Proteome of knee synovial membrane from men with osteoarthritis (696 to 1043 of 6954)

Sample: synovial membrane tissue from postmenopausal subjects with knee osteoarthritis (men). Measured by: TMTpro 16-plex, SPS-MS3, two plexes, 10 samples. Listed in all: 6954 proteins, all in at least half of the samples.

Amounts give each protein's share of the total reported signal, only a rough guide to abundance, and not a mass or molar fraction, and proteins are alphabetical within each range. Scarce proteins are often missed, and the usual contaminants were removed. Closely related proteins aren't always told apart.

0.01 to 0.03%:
gene	name
A1BG	Alpha-1B-glycoprotein
ACAD9	Complex I assembly factor ACAD9, mitochondrial
ACADM	Medium-chain specific acyl-CoA dehydrogenase, mitochondrial
ACSS3	Acyl-CoA synthetase short-chain family member 3, mitochondrial
ACTR2	Actin-related protein 2
ADD3	Gamma-adducin
AFG3L2	Mitochondrial inner membrane m-AAA protease component AFG3L2
AGRN	Agrin
AGT	Angiotensinogen
AIF1	Allograft inflammatory factor 1
AK1	Adenylate kinase isoenzyme 1
AKAP9	A-kinase anchor protein 9
AKR1B1	Aldo-keto reductase family 1 member B1
ALAD	Delta-aminolevulinic acid dehydratase
ALDH1L2	Mitochondrial 10-formyltetrahydrofolate dehydrogenase
ALDH3A2	Aldehyde dehydrogenase family 3 member A2
AMBP	Protein AMBP
AP2A2	AP-2 complex subunit alpha-2
AP3D1	AP-3 complex subunit delta-1
APBB1IP	Amyloid beta A4 precursor protein-binding family B member 1-interacting protein
APEH	Acylamino-acid-releasing enzyme
APPL1	DCC-interacting protein 13-alpha
ARCN1	Coatomer subunit delta
ARF4	ADP-ribosylation factor 4
ARHGDIA	Rho GDP-dissociation inhibitor 1
ARHGDIB	Rho GDP-dissociation inhibitor 2
ARHGEF1	Rho guanine nucleotide exchange factor 1
ARPC4	Actin-related protein 2/3 complex subunit 4
ATG7	Ubiquitin-like modifier-activating enzyme ATG7
ATP5PD	ATP synthase peripheral stalk subunit d, mitochondrial
ATP6V1A	V-type proton ATPase catalytic subunit A
ATP6V1E1	V-type proton ATPase subunit E 1
BAG3	BAG family molecular chaperone regulator 3
BASP1	Brain acid soluble protein 1
BCAM	Basal cell adhesion molecule
BSG	Basigin
BZW1	eIF5-mimic protein 2
C1S	Complement C1s subcomponent
C8A	Complement component C8 alpha chain
C8B	Complement component C8 beta chain
CACNA2D1	Voltage-dependent calcium channel subunit alpha-2/delta-1
CAD	Multifunctional protein CAD
CALB2	Calretinin
CAMK2D	Calcium/calmodulin-dependent protein kinase type II subunit delta
CAPN2	Calpain-2 catalytic subunit
CARMIL1	F-actin-uncapping protein LRRC16A
CD55	Complement decay-accelerating factor
CDC42	Cell division control protein 42 homolog
CDC42BPB	Serine/threonine-protein kinase MRCK beta
CDH13	Cadherin-13
CHMP2A	Charged multivesicular body protein 2a
CILP	Cartilage intermediate layer protein 1
CMBL	Carboxymethylenebutenolidase homolog
CNDP2	Cytosolic non-specific dipeptidase
CNOT1	CCR4-NOT transcription complex subunit 1
CNP	2',3'-cyclic-nucleotide 3'-phosphodiesterase
COL5A2	Collagen alpha-2(V) chain
COLGALT1	Procollagen galactosyltransferase 1
COPS2	COP9 signalosome complex subunit 2
CORO1B	Coronin-1B
CORO7	Coronin-7
COTL1	Coactosin-like protein
CPNE3	Copine-3
CPPED1	Serine/threonine-protein phosphatase CPPED1
CRYL1	Lambda-crystallin homolog
CRYZ	Quinone oxidoreductase
CSDE1	Cold shock domain-containing protein E1
CSE1L	Exportin-2
CTNNB1	Catenin beta-1
CYBB	NADPH oxidase 2
CYFIP1	Cytoplasmic FMR1-interacting protein 1
DAG1	Dystroglycan 1
DBNL	Drebrin-like protein
DCLK1	Serine/threonine-protein kinase DCLK1
DDOST	Dolichyl-diphosphooligosaccharide--protein glycosyltransferase 48 kDa subunit
DDX17	Probable ATP-dependent RNA helicase DDX17
DEK	Protein DEK
DIAPH2	Protein diaphanous homolog 2
DLAT	Dihydrolipoyllysine-residue acetyltransferase component of pyruvate dehydrogenase complex, mitochondrial
DLST	Dihydrolipoyllysine-residue succinyltransferase component of 2-oxoglutarate dehydrogenase complex, mitochondrial
DNAJA2	DnaJ homolog subfamily A member 2
DNAJC3	DnaJ homolog subfamily C member 3
DOCK2	Dedicator of cytokinesis protein 2
DPP4	Dipeptidyl peptidase 4
DPT	Dermatopontin
DYNC1I2	Cytoplasmic dynein 1 intermediate chain 2
ECM1	Extracellular matrix protein 1
ECPAS	Proteasome adapter and scaffold protein ECM29
EEF1B2	Elongation factor 1-beta
EEF1D	Elongation factor 1-delta
EEF1G	Elongation factor 1-gamma
EHD4	EH domain-containing protein 4
EIF2AK2	Interferon-induced, double-stranded RNA-activated protein kinase
EIF2S1	Eukaryotic translation initiation factor 2 subunit 1
EIF2S3	Eukaryotic translation initiation factor 2 subunit 3
EIF3D	Eukaryotic translation initiation factor 3 subunit D
EIF3E	Eukaryotic translation initiation factor 3 subunit E
EIF3I	Eukaryotic translation initiation factor 3 subunit I
EIF4A1	Eukaryotic initiation factor 4A-I
EIF4A3	Eukaryotic initiation factor 4A-III
EIF4G2	Eukaryotic translation initiation factor 4 gamma 2
ENPP1	Ectonucleotide pyrophosphatase/phosphodiesterase family member 1
EPB41L3	Band 4.1-like protein 3
EPS15L1	Epidermal growth factor receptor substrate 15-like 1
ERP29	Endoplasmic reticulum resident protein 29
ETFA	Electron transfer flavoprotein subunit alpha, mitochondrial
EXOC1	Exocyst complex component 1
EXOC3	Exocyst complex component 3
EXOC4	Exocyst complex component 4
F12	Coagulation factor XII
FAH	Fumarylacetoacetase
FAM120A	Constitutive coactivator of PPAR-gamma-like protein 1
FARSB	Phenylalanine--tRNA ligase beta subunit
FGL2	Fibroleukin
FKBP9	Peptidyl-prolyl cis-trans isomerase FKBP9
FLOT2	Flotillin-2
G6PD	Glucose-6-phosphate 1-dehydrogenase
GARS1	Glycine--tRNA ligase
GART	Trifunctional purine biosynthetic protein adenosine-3
GBE1	1,4-alpha-glucan-branching enzyme
GBP1	Guanylate-binding protein 1
GBP2	Guanylate-binding protein 2
GCC2	GRIP and coiled-coil domain-containing protein 2
GCLC	Glutamate--cysteine ligase catalytic subunit
GGT5	Glutathione hydrolase 5 proenzyme
GLO1	Lactoylglutathione lyase
GNAI2	Guanine nucleotide-binding protein G(i) subunit alpha-2
GOLIM4	Golgi integral membrane protein 4
GPD2	Glycerol-3-phosphate dehydrogenase, mitochondrial
GPX1	Glutathione peroxidase 1
GSS	Glutathione synthetase
GSTM3	Glutathione S-transferase Mu 3
GSTO1	Glutathione S-transferase omega-1
GSTP1	Glutathione S-transferase P
H1-10	Histone H1.10
H1-5	Histone H1.5
H2AZ1	Histone H2A.Z
H2BC12	Histone H2B type 1-K
H2BC26	Histone H2B type 3-B
HABP2	Factor VII-activating protease
HARS1	Histidine--tRNA ligase, cytoplasmic
HGS	Hepatocyte growth factor-regulated tyrosine kinase substrate
HIBCH	3-hydroxyisobutyryl-CoA hydrolase, mitochondrial
HLA-DRA	HLA class II histocompatibility antigen, DR alpha chain
HMGN2	Non-histone chromosomal protein HMG-17
HNMT	Histamine N-methyltransferase
HNRNPA3	Heterogeneous nuclear ribonucleoprotein A3
HNRNPD	Heterogeneous nuclear ribonucleoprotein D0
HNRNPL	Heterogeneous nuclear ribonucleoprotein L
HOOK3	Protein Hook homolog 3
HRG	Histidine-rich glycoprotein
HSD17B10	3-hydroxyacyl-CoA dehydrogenase type-2
HSDL2	Hydroxysteroid dehydrogenase-like protein 2
HSP90AB1	Heat shock protein HSP 90-beta
HTRA1	Serine protease HTRA1
IDH3A	Isocitrate dehydrogenase [NAD] subunit alpha, mitochondrial
IDH3B	Isocitrate dehydrogenase [NAD] subunit beta, mitochondrial
IGHG4	Immunoglobulin heavy constant gamma 4
IKBIP	Inhibitor of nuclear factor kappa-B kinase-interacting protein
ILF2	Interleukin enhancer-binding factor 2
IMPDH2	Inosine-5'-monophosphate dehydrogenase 2
INF2	Inverted formin-2
IPO5	Importin-5
ITGA5	Integrin alpha-5
ITPR2	Inositol 1,4,5-trisphosphate-gated calcium channel ITPR2
ITSN1	Intersectin-1
JAK1	Tyrosine-protein kinase JAK1
KCTD12	BTB/POZ domain-containing protein KCTD12
KHSRP	Far upstream element-binding protein 2
KLC1	Kinesin light chain 1
LAMA3	Laminin subunit alpha-3
LAMP1	Lysosome-associated membrane glycoprotein 1
LARS1	Leucine--tRNA ligase, cytoplasmic
LASP1	LIM and SH3 domain protein 1
LEMD2	LEM domain-containing protein 2
LIMCH1	LIM and calponin homology domains-containing protein 1
LIMS1	LIM and senescent cell antigen-like-containing domain protein 1
LMAN1	Protein ERGIC-53
LMAN2	Vesicular integral-membrane protein VIP36
LMOD1	Leiomodin-1
LPP	Lipoma-preferred partner
LRRC59	Leucine-rich repeat-containing protein 59
LRRFIP1	Leucine-rich repeat flightless-interacting protein 1
LTBP1	Latent-transforming growth factor beta-binding protein 1
MARS1	Methionine--tRNA ligase, cytoplasmic
MATN2	Matrilin-2
MATR3	Matrin-3
ME1	NADP-dependent malic enzyme
MGST3	Glutathione S-transferase 3, mitochondrial
MMP3	Stromelysin-1
MMRN2	Multimerin-2
MOGS	Mannosyl-oligosaccharide glucosidase
MON2	Protein MON2 homolog
MPRIP	Myosin phosphatase Rho-interacting protein
MPST	3-mercaptopyruvate sulfurtransferase
MTDH	Protein LYRIC
MTREX	Exosome RNA helicase MTR4
MYCBP2	E3 ubiquitin-protein ligase MYCBP2
MYO9B	Unconventional myosin-IXb
NASP	Nuclear autoantigenic sperm protein
NCKAP1L	Nck-associated protein 1-like
NDUFA9	NADH dehydrogenase [ubiquinone] 1 alpha subcomplex subunit 9, mitochondrial
NES	Nestin
NOP58	Nucleolar protein 58
NPLOC4	Nuclear protein localization protein 4 homolog
NSUN2	RNA cytosine C(5)-methyltransferase NSUN2
NT5E	5'-nucleotidase
NUCB1	Nucleobindin-1
NUCB2	Nucleobindin-2
NUP205	Nuclear pore complex protein Nup205
NUP98	Nuclear pore complex protein Nup98-Nup96
OPTN	Optineurin
P3H1	Prolyl 3-hydroxylase 1
PABPC1	Polyadenylate-binding protein 1
PABPC4	Polyadenylate-binding protein 4
PAFAH1B1	Platelet-activating factor acetylhydrolase IB subunit beta
PAK2	Serine/threonine-protein kinase PAK 2
PALLD	Palladin
PALMD	Palmdelphin
PARP4	Protein mono-ADP-ribosyltransferase PARP4
PCCA	Propionyl-CoA carboxylase alpha chain, mitochondrial
PCK2	Phosphoenolpyruvate carboxykinase [GTP], mitochondrial
PDHA1	Pyruvate dehydrogenase E1 component subunit alpha, somatic form, mitochondrial
PDHB	Pyruvate dehydrogenase E1 component subunit beta, mitochondrial
PDIA5	Protein disulfide-isomerase A5
PDIA6	Protein disulfide-isomerase A6
PDLIM7	PDZ and LIM domain protein 7
PFKM	ATP-dependent 6-phosphofructokinase, muscle type
PHPT1	14 kDa phosphohistidine phosphatase
PICALM	Phosphatidylinositol-binding clathrin assembly protein
PITRM1	Presequence protease, mitochondrial
PLEKHO2	Pleckstrin homology domain-containing family O member 2
PLXNB2	Plexin-B2
PML	Protein PML
PNP	Purine nucleoside phosphorylase
PODN	Podocan
POGLUT3	Protein O-glucosyltransferase 3
POLR2B	DNA-directed RNA polymerase II subunit RPB2
PON1	Serum paraoxonase/arylesterase 1
PPA1	Inorganic pyrophosphatase
PPP1R12A	Protein phosphatase 1 regulatory subunit 12A
PPP1R7	Protein phosphatase 1 regulatory subunit 7
PPP5C	Serine/threonine-protein phosphatase 5
PREP	Prolyl endopeptidase
PRKG1	cGMP-dependent protein kinase 1
PROS1	Vitamin K-dependent protein S
PRPF6	Pre-mRNA-processing factor 6
PRXL2A	Peroxiredoxin-like 2A
PSMA3	Proteasome subunit alpha type-3
PSMA4	Proteasome subunit alpha type-4
PSMB7	Proteasome subunit beta type-7
PSMC2	26S proteasome regulatory subunit 7
PTGFRN	Prostaglandin F2 receptor negative regulator
PTPN1	Tyrosine-protein phosphatase non-receptor type 1
PTPN11	Tyrosine-protein phosphatase non-receptor type 11
PTPN6	Tyrosine-protein phosphatase non-receptor type 6
QARS1	Glutamine--tRNA ligase
RAB14	Ras-related protein Rab-14
RAB34	Ras-related protein Rab-34
RAD23B	UV excision repair protein RAD23 homolog B
RAI14	Ankycorbin
RBP4	Retinol-binding protein 4
RPL13	Large ribosomal subunit protein eL13
RPL13A	Large ribosomal subunit protein uL13
RPL17	Large ribosomal subunit protein uL22
RPL18A	Large ribosomal subunit protein eL20
RPL19	Large ribosomal subunit protein eL19
RPL23	Large ribosomal subunit protein uL14
RPL28	Large ribosomal subunit protein eL28
RPL31	Large ribosomal subunit protein eL31
RPL34	Large ribosomal subunit protein eL34
RPL35	Large ribosomal subunit protein uL29
RPL35A	Large ribosomal subunit protein eL33
RPL5	Large ribosomal subunit protein uL18
RPS18	Small ribosomal subunit protein uS13
RPS4X	Small ribosomal subunit protein eS4, X isoform
RPS6	Small ribosomal subunit protein eS6
RPS8	Small ribosomal subunit protein eS8
RTRAF	RNA transcription, translation and transport factor protein
RUFY1	RUN and FYVE domain-containing protein 1
RUVBL2	RuvB-like 2
S100A9	Protein S100-A9
SCARB2	Lysosome membrane protein 2
SCFD1	Sec1 family domain-containing protein 1
SEL1L	Protein sel-1 homolog 1
SERPINA6	Corticosteroid-binding globulin
SERPINA7	Thyroxine-binding globulin
SF3A3	Splicing factor 3A subunit 3
SFRP1	Secreted frizzled-related protein 1
SHTN1	Shootin-1
SKIC2	Superkiller complex protein 2
SLC25A3	Solute carrier family 25 member 3
SLMAP	Sarcolemmal membrane-associated protein
SNRNP70	U1 small nuclear ribonucleoprotein 70 kDa
SNX1	Sorting nexin-1
SNX9	Sorting nexin-9
SORBS2	Sorbin and SH3 domain-containing protein 2
SRI	Sorcin
SRP72	Signal recognition particle subunit SRP72
SRPRA	Signal recognition particle receptor subunit alpha
STAT1	Signal transducer and activator of transcription 1-alpha/beta
STOM	Stomatin
STRAP	Serine-threonine kinase receptor-associated protein
STXBP3	Syntaxin-binding protein 3
SVIL	Supervillin
SYNPO2	Synaptopodin-2
TBC1D9B	TBC1 domain family member 9B
TGOLN2	Trans-Golgi network integral membrane protein 2
THYN1	Thymocyte nuclear protein 1
TIMM44	Mitochondrial import inner membrane translocase subunit TIM44
TJP1	Tight junction protein 1
TMED10	Transmembrane emp24 domain-containing protein 10
TMEM109	Voltage-gated monoatomic cation channel TMEM109
TMOD3	Tropomodulin-3
TMSB4X	Thymosin beta-4
TMX1	Thioredoxin-related transmembrane protein 1
TOR1AIP1	Torsin-1A-interacting protein 1
TP53BP1	TP53-binding protein 1
TPM2	Tropomyosin beta chain
TPP2	Tripeptidyl-peptidase 2
TPT1	Translationally-controlled tumor protein
TRIM25	E3 ubiquitin/ISG15 ligase TRIM25
TRIOBP	TRIO and F-actin-binding protein
TSG101	Tumor susceptibility gene 101 protein
TSN	Translin
TTR	Transthyretin
TXLNA	Alpha-taxilin
TYMP	Thymidine phosphorylase
UBA6	Ubiquitin-like modifier-activating enzyme 6
UNC45A	Protein unc-45 homolog A
UPF1	Regulator of nonsense transcripts 1
UQCRC1	Cytochrome b-c1 complex subunit 1, mitochondrial
USP14	Ubiquitin carboxyl-terminal hydrolase 14
USP5	Ubiquitin carboxyl-terminal hydrolase 5
USP7	Ubiquitin carboxyl-terminal hydrolase 7
VBP1	Prefoldin subunit 3
VCAM1	Vascular cell adhesion protein 1
VDAC1	Non-selective voltage-gated ion channel VDAC1
VPS11	Vacuolar protein sorting-associated protein 11 homolog
VPS26A	Vacuolar protein sorting-associated protein 26A
VPS29	Vacuolar protein sorting-associated protein 29
VPS35L	VPS35 endosomal protein-sorting factor-like
VPS8	Vacuolar protein sorting-associated protein 8 homolog
WARS1	Tryptophan--tRNA ligase, cytoplasmic
WASHC4	WASH complex subunit 4
XPO7	Exportin-7
YKT6	Synaptobrevin homolog YKT6
ZYX	Zyxin